fce-1 CAAX prenyl protease 1 homolog, Caenorhabditis elegans

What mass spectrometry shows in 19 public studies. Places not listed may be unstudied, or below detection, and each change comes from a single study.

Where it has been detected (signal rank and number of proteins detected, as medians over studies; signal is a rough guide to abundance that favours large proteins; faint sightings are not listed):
intestine	#1200 of 2100 (1 study)
young adult	#1900 of 4900 (1 study)
larva	#1600 of 3300 (1 study)
whole organism	#2000 of 4500 (3 studies, 1100 to 2100)
whole animal	#2200 of 5500 (2 studies, 1700 to 2800)
whole body	#2300 of 5200 (6 studies, 1200 to 2400)
L4 larva	#2500 of 6000 (1 study)
dauer larva	#1900 of 3100 (1 study)
gravid adult	#2100 of 3400 (1 study)

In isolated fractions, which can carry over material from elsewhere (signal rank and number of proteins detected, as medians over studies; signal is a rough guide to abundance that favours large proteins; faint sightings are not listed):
L4 larva, mitochondria	#910 of 5900 (1 study)

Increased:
adult day 5 vs adult day 1, in single whole adult Caenorhabditis elegans worms: 1.6x (n=11)
mobility class C vs mobility class A, in single whole aged Caenorhabditis elegans worms: 1.6x (n=10)
added Sip1 vs no added chaperone, in insoluble fraction of lysate from non-synchronized hsp-17 deletion Caenorhabditis elegans heated at 37 °C: 1.7x (n=4)

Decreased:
added Sip1 vs no added chaperone, in soluble fraction of lysate from non-synchronized hsp-17 deletion Caenorhabditis elegans heated at 37 °C: 1.6x (n=4)
200 µg/mL silica nanoparticles vs water mock control, in whole 4-day-old adult Caenorhabditis elegans EG1285 unc-47p::GFP GABAergic reporter worms: 1.8x (n=6)

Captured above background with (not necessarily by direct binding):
SUTU-7::TurboID pull-down vs rab-3 promoter TurboID control pull-down, in streptavidin pull-downs from whole-worm lysates of Caenorhabditis elegans: 15x (n=3)

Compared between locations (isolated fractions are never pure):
gonad vs intestine, single-worm tissue, in Caenorhabditis elegans: 6.4x lower (n=6)
gonad vs intestine, tissue pooled from five worms, in Caenorhabditis elegans: 10x lower (n=4)
gonad vs intestine, in Caenorhabditis elegans: 7.9x lower (n=3)